# Bos taurus Lumican (LUM)

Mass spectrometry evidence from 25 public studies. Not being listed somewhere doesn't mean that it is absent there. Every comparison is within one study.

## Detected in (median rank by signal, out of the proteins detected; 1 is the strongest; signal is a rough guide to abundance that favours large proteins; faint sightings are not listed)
foodcrust	#10 of 230 (1 study)
rumen wall	#21 of 560 (1 study)
long bone	#19 of 90 (1 study)
blood serum	#46 of 400 (1 study)
corpus luteum	#100 of 1700 (1 study)
testis	#210 of 4400 (1 study)
rumen epithelium	#260 of 3000 (1 study)
submandibular gland	#280 of 3100 (1 study)
anterior pituitary	#310 of 3800 (1 study)
skeletal muscle	#180 of 940 (1 study)
arcuate nucleus	#480 of 4300 (1 study)
blood plasma	#140 of 220 (2 studies, 130 to 160)
myoblasts	#720 of 4800 (1 study)
vitreous humor	#360 of 1200 (1 study)
granulosa cells	#930 of 4100 (1 study)
kidney	#1200 of 5200 (1 study)
longissimus thoracis muscle	#420 of 600 (1 study)
8-12 cell embryo	#710 of 1600 (1 study)
liver	#490 of 720 (1 study)
soft palate epithelial cells (Bos taurus with Foot-and-mouth disease virus)	#1200 of 2400 (1 study)

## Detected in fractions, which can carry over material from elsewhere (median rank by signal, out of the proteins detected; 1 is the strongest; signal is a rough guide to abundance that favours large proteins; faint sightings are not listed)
endometrium, decellularized extracellular matrix	#11 of 1900 (1 study)
ovarian medulla, decellularized extracellular matrix	#14 of 2200 (1 study)
oviduct, decellularized extracellular matrix	#16 of 2500 (1 study)
ovarian cortex, decellularized extracellular matrix	#20 of 1900 (1 study)
bone, guanidine HCl extract	#14 of 620 (1 study)
bone, hydroxylamine extract	#16 of 410 (1 study)
bone, hydroxylamine extract of residue	#19 of 290 (1 study)
blood serum, filter-retained particles	#73 of 1100 (1 study)
fetal bovine serum, small extracellular vesicles	#77 of 800 (1 study)
articular cartilage, culture medium	#100 of 470 (1 study)

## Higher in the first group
culture medium of knee articular cartilage explants from 1-2-week-old calves | injury plus cytokines vs untreated | 3-fold (n=3)
corpus luteum of German Fleckvieh dairy cows | estrous cycle day >18 vs day 13-17 (regression) | 3.1-fold (n=8)
small extracellular vesicles isolated by ultracentrifugation from foetal bovine serum | heat inactivation after EV depletion vs no heat inactivation | 3.6-fold (n=3)

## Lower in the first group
culture medium of knee articular cartilage explants from 1-2-week-old calves | dexamethasone vs untreated | 1.7-fold (n=3)

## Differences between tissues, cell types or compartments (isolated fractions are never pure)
Bos taurus decellularized extracellular matrix | ovarian cortex vs ovarian medulla | 1.9-fold lower (n=10)